**TG 18:0_18:1_22:4**

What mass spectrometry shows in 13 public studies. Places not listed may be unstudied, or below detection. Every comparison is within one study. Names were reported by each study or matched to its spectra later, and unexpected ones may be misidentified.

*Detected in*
liver (Mus musculus)	3 studies
dedifferentiated liposarcoma cells (Homo sapiens)	1 study
blood plasma (Homo sapiens)	1 study
bone (Homo sapiens)	1 study
A375 cells (Homo sapiens)	1 study
U2OS cells (Homo sapiens)	1 study
testis (Mus musculus)	1 study
basal ganglia (Mus musculus)	1 study
cerebellum (Mus musculus)	1 study
cerebral cortex (Mus musculus)	1 study
hippocampus (Mus musculus)	1 study
hypothalamus (Mus musculus)	1 study
medulla (Mus musculus)	1 study
midbrain (Mus musculus)	1 study
olfactory bulb (Mus musculus)	1 study
pons (Mus musculus)	1 study
thalamus (Mus musculus)	1 study
retina (Mus musculus)	1 study
blood plasma (Mus musculus)	1 study
bone marrow-derived macrophages (Mus musculus)	1 study
brain (Mus musculus)	1 study

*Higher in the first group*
high-fat diet for 10 weeks vs chow diet, both in adult mice, in blood plasma of male C57BL/6 mice: 4.1× (n=10)
LPS plus IFNγ vs untreated, in bone marrow-derived macrophages from mice: 3.3× (n=4)
hepatocyte-specific Fitm2 knockout vs floxed control, in liver of chow-fed mice: 2× (n=5)
dimerizer (8 h) vs untreated, in human U2OS osteosarcoma cells expressing Dmr-PERK: 2.5× (n=3)
dimerizer (24 h) vs untreated, in human U2OS osteosarcoma cells expressing Dmr-PERK: 5.5× (n=3)